## mrnC Mini-ribonuclease 3 in Bacillus subtilis

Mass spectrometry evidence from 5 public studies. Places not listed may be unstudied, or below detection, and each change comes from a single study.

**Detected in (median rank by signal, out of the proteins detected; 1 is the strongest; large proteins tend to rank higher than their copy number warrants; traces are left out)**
cultured cells | no. 1100 of 1800 (4 studies, 960 to 1200)
pellicle biofilm | no. 1600 of 2500 (1 study)

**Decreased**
Bacillus subtilis 168 cells grown in LB; ymcA deletion vs wild type, late exponential phase: 1.5× (n=4)
pellicle biofilm of Bacillus subtilis NCIB 3610; 20 h vs 8 h of biofilm growth: 1.8× (n=3)
pellicle biofilm of Bacillus subtilis NCIB 3610; 32 h vs 8 h of biofilm growth: 2.6× (n=3)